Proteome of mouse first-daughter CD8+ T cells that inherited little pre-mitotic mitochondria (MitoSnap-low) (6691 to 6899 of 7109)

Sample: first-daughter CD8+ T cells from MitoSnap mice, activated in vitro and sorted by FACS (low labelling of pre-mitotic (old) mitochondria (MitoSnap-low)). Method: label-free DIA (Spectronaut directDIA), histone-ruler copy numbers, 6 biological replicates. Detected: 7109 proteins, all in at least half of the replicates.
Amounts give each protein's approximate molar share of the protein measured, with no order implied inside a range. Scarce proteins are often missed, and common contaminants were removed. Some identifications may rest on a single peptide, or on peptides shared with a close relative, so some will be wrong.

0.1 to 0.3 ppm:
  Abca3 (Phospholipid-transporting ATPase ABCA3)
  Abca8a (ABC-type organic anion transporter ABCA8A)
  Abcd4 (Lysosomal cobalamin transporter ABCD4)
  Abl2 (Tyrosine-protein kinase ABL2)
  Afmid (Kynurenine formamidase)
  Akt3 (RAC-gamma serine/threonine-protein kinase)
  Alkbh2 (DNA oxidative demethylase ALKBH2)
  Ankrd40 (Ankyrin repeat domain-containing protein 40)
  Aoc3/Aoc2 (Amine oxidase [copper-containing] 3)
  Appbp2 (Amyloid protein-binding protein 2)
  Arel1 (Apoptosis-resistant E3 ubiquitin protein ligase 1)
  Armc5 (Armadillo repeat-containing protein 5)
  Arsb (Arylsulfatase B)
  Asph (Aspartyl/asparaginyl beta-hydroxylase)
  Bscl2 (Seipin)
  Btbd10 (BTB/POZ domain-containing protein 10)
  Btbd9 (BTB/POZ domain-containing protein 9)
  Calcrl (Calcitonin gene-related peptide type 1 receptor)
  Cbx6 (Chromobox protein homolog 6)
  Ccdc82 (Coiled-coil domain-containing protein 82)
  Cd101 (Immunoglobulin superfamily member 2)
  Cd1d1 (Antigen-presenting glycoprotein CD1d1)
  Cdh4 (Cadherin-4)
  Cep131 (Centrosomal protein of 131 kDa)
  Cep68 (Centrosomal protein of 68 kDa)
  Cercam (Inactive glycosyltransferase 25 family member 3)
  Chd6 (Chromodomain-helicase-DNA-binding protein 6)
  Chpf (Chondroitin sulfate synthase 2)
  Clip2 (CAP-Gly domain-containing linker protein 2)
  Clk4 (Dual specificity protein kinase CLK4)
  Cmc4 (Cx9C motif-containing protein 4)
  Cmtr2 (Cap-specific mRNA (nucleoside-2'-O-)-methyltransferase 2)
  Cnst (Consortin)
  Cobll1 (Cordon-bleu protein-like 1)
  Coch (Cochlin)
  Col5a1 (Collagen alpha-1(V) chain)
  Cracr2a (EF-hand calcium-binding domain-containing protein 4B)
  Crocc (Rootletin)
  Csnk1e (Casein kinase I isoform epsilon)
  Dcun1d3 (DCN1-like protein 3)
  Ddhd1 (Phospholipase DDHD1)
  Dennd1a (DENN domain-containing protein 1A)
  Dmxl1 (DmX-like protein 1)
  Dpysl3 (Dihydropyrimidinase-related protein 3)
  Dst (Dystonin)
  Epg5 (Ectopic P granules protein 5 homolog)
  Espn (Espin)
  Exoc6b (Exocyst complex component 6B)
  F13a1 (Coagulation factor XIII A chain)
  Fam120b (Constitutive coactivator of peroxisome proliferator-activated receptor gamma)
  Fam222b (Protein FAM222B)
  Fam234a (Protein FAM234A)
  Fbxo33 (F-box only protein 33)
  Fkrp (Ribitol 5-phosphate transferase FKRP)
  Fstl1 (Follistatin-related protein 1)
  Fstl5 (Follistatin-related protein 5)
  Fut8 (Alpha-(1,6)-fucosyltransferase)
  Gem (GTP-binding protein GEM)
  Gid4 (Glucose-induced degradation protein 4 homolog)
  Glt8d1 (Glycosyltransferase 8 domain-containing protein 1)
  Gnmt (Glycine N-methyltransferase)
  Golm2 (Protein GOLM2)
  Gpcpd1 (Glycerophosphocholine phosphodiesterase GPCPD1)
  Grin3b (Glutamate receptor ionotropic, NMDA 3B)
  Gstcd (Glutathione S-transferase C-terminal domain-containing protein)
  Gtf3a (Transcription factor IIIA)
  Hexim2 (Protein HEXIM2)
  Hic2 (Hypermethylated in cancer 2 protein)
  Ice2 (Little elongation complex subunit 2)
  Ift80 (Intraflagellar transport protein 80 homolog)
  Iqca1 (Dynein regulatory complex protein 11)
  Isoc2b (Isochorismatase domain-containing protein 2B)
  Kctd9 (BTB/POZ domain-containing protein KCTD9)
  Klhdc3 (Kelch domain-containing protein 3)
  Lamb1 (Laminin subunit beta-1)
  Lnx2 (Ligand of Numb protein X 2)
  Lpin1 (Phosphatidate phosphatase LPIN1)
  Mat1a (S-adenosylmethionine synthase isoform type-1)
  Mcm9 (DNA helicase MCM9)
  Mdfic (MyoD family inhibitor domain-containing protein)
  Med7 (Mediator of RNA polymerase II transcription subunit 7)
  Mgmt (Methylated-DNA--protein-cysteine methyltransferase)
  Miga1 (Mitoguardin 1)
  Mknk2 (MAP kinase-interacting serine/threonine-protein kinase 2)
  Mlxip (MLX-interacting protein)
  Mmadhc (Cobalamin trafficking protein CblD)
  Mocs1 (Molybdenum cofactor biosynthesis protein 1)
  Mrtfb (Myocardin-related transcription factor B)
  Msantd4 (Myb/SANT-like DNA-binding domain-containing protein 4)
  Mst1r (Macrophage-stimulating protein receptor)
  Mterf2 (Transcription termination factor 2, mitochondrial)
  Mtf1 (Metal regulatory transcription factor 1)
  Mttp (Microsomal triglyceride transfer protein large subunit)
  Naaa (N-acylethanolamine-hydrolyzing acid amidase)
  Narf (Nuclear prelamin A recognition factor)
  Nckap5l (Nck-associated protein 5-like)
  Ndfip2 (NEDD4 family-interacting protein 2)
  Neo1 (Neogenin)
  Net1 (Neuroepithelial cell-transforming gene 1 protein)
  Nf1 (Neurofibromin)
  Notch2 (Neurogenic locus notch homolog protein 2)
  Nrip1 (Nuclear receptor-interacting protein 1)
  Nthl1 (Endonuclease III-like protein 1)
  Nudt22 (Uridine diphosphate glucose pyrophosphatase NUDT22)
  Odad2 (Outer dynein arm-docking complex subunit 2)
  Oma1 (Metalloendopeptidase OMA1, mitochondrial)
  Omd (Osteomodulin)
  Otor (Otoraplin)
  Pafah2 (Platelet-activating factor acetylhydrolase 2, cytoplasmic)
  Paqr4 (Progestin and adipoQ receptor family member 4)
  Parp12 (Protein mono-ADP-ribosyltransferase PARP12)
  Pi4k2b (Phosphatidylinositol 4-kinase type 2-beta)
  Pip4p2 (Type 2 phosphatidylinositol 4,5-bisphosphate 4-phosphatase)
  Plscr3 (Phospholipid scramblase 3)
  Prr3 (Proline-rich protein 3)
  Ptp4a3 (Protein tyrosine phosphatase type IVA 3)
  Ptpn3 (Tyrosine-protein phosphatase non-receptor type 3)
  Ptprs (Receptor-type tyrosine-protein phosphatase S)
  Pxmp4 (Peroxisomal membrane protein 4)
  Rab3ip (Rab-3A-interacting protein)
  Rad51d (DNA repair protein RAD51 homolog 4)
  Ralgapa2 (Ral GTPase-activating protein subunit alpha-2)
  Rbm41 (RNA-binding protein 41)
  Repin1 (DNA-binding protein REPIN1)
  Rere (Arginine-glutamic acid dipeptide repeats protein)
  Rreb1 (Ras-responsive element-binding protein 1)
  Samd9l (Sterile alpha motif domain-containing protein 9-like)
  Scamp1 (Secretory carrier-associated membrane protein 1)
  Sema4a (Semaphorin-4A)
  Senp6 (Sentrin-specific protease 6)
  Senp8 (Sentrin-specific protease 8)
  Serpina11 (Serpin A11)
  Shkbp1 (SH3KBP1-binding protein 1)
  Simc1 (SUMO-interacting motif-containing protein 1)
  Slc12a9 (Solute carrier family 12 member 9)
  Slc27a1 (Long-chain fatty acid transport protein 1)
  Slc43a2 (Large neutral amino acids transporter small subunit 4)
  Slco3a1 (Solute carrier organic anion transporter family member 3A1)
  Snx4 (Sorting nexin-4)
  Sparcl1 (SPARC-like protein 1)
  Spats2 (Spermatogenesis-associated serine-rich protein 2)
  Sppl2b (Signal peptide peptidase-like 2B)
  Srf (Serum response factor)
  Stk25 (Serine/threonine-protein kinase 25)
  Sugp2 (SURP and G-patch domain-containing protein 2)
  Sytl3 (Synaptotagmin-like protein 3)
  Tagap (T-cell activation Rho GTPase-activating protein)
  Tbc1d14 (TBC1 domain family member 14)
  Tbc1d31 (TBC1 domain family member 31)
  Tgoln1 (Trans-Golgi network integral membrane protein 1)
  Tm6sf1 (Transmembrane 6 superfamily member 1)
  Tom1l2 (TOM1-like protein 2)
  Tomm40l (Mitochondrial import receptor subunit TOM40B)
  Tpgs1 (Tubulin polyglutamylase complex subunit 1)
  Tpst1 (Protein-tyrosine sulfotransferase 1)
  Trappc14 (Trafficking protein particle complex subunit 14)
  Trdmt1 (tRNA (cytosine(38)-C(5))-methyltransferase)
  Ttc14 (Tetratricopeptide repeat protein 14)
  Ttyh3 (Protein tweety homolog 3)
  Tysnd1 (Peroxisomal leader peptide-processing protease)
  Ubb/Ubc (Polyubiquitin-B)
  Ube2q2 (Ubiquitin-conjugating enzyme E2 Q2)
  Ubn1 (Ubinuclein-1)
  Ubxn2a (UBX domain-containing protein 2A)
  Uvssa (UV-stimulated scaffold protein A)
  Vezt (Vezatin)
  Wdr47 (WD repeat-containing protein 47)
  Wdsub1 (WD repeat, SAM and U-box domain-containing protein 1)
  Xirp2 (Xin actin-binding repeat-containing protein 2)
  Xpr1 (Solute carrier family 53 member 1)
  Zbtb14 (Zinc finger and BTB domain-containing protein 14)
  Zbtb32 (Zinc finger and BTB domain-containing protein 32)
  Zfp120 (Zinc finger protein 120)
  Zfp36l1 (mRNA decay activator protein ZFP36L1)
  Zkscan1 (Zinc finger protein with KRAB and SCAN domains 1)
  Znf276 (Zinc finger protein 276)
  Znf414 (Zinc finger protein 414)

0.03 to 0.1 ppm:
  Abtb2 (Ankyrin repeat and BTB/POZ domain-containing protein 2)
  Adam18 (Disintegrin and metalloproteinase domain-containing protein 18)
  Arid3b (AT-rich interactive domain-containing protein 3B)
  Azi2 (5-azacytidine-induced protein 2)
  Bcl7a (B-cell CLL/lymphoma 7 protein family member A)
  Bclaf3 (BCLAF1 and THRAP3 family member 3)
  Bltp2 (Bridge-like lipid transfer protein family member 2)
  Ccdc122 (Coiled-coil domain-containing protein 122)
  Cftr (Cystic fibrosis transmembrane conductance regulator)
  Chd9 (Chromodomain-helicase-DNA-binding protein 9)
  Col15a1 (Collagen alpha-1(XV) chain)
  Dapk3 (Death-associated protein kinase 3)
  Entpd7 (Ectonucleoside triphosphate diphosphohydrolase 7)
  Ercc5 (DNA excision repair protein ERCC-5)
  Gtdc1 (tRNA-queuosine alpha-mannosyltransferase)
  Gzme (Granzyme E)
  H2-Aa (H-2 class II histocompatibility antigen, A-K alpha chain)
  Hspg2 (Basement membrane-specific heparan sulfate proteoglycan core protein)
  Ift140 (Intraflagellar transport protein 140 homolog)
  Inpp5f (Phosphatidylinositide phosphatase SAC2)
  Lbp (Lipopolysaccharide-binding protein)
  Ltb (Lymphotoxin-beta)
  Mybl2 (Myb-related protein B)
  Pik3ip1 (Phosphoinositide-3-kinase-interacting protein 1)
  Rnf145 (RING finger protein 145)
  Rnf168 (E3 ubiquitin-protein ligase RNF168)
  Senp5 (Sentrin-specific protease 5)
  Septin8 (Septin-8)
  Slc25a36 (Solute carrier family 25 member 36)
  Tdrkh (Tudor and KH domain-containing protein)
  Znf318 (Zinc finger protein 318)
  Znf354b (Zinc finger protein 354B)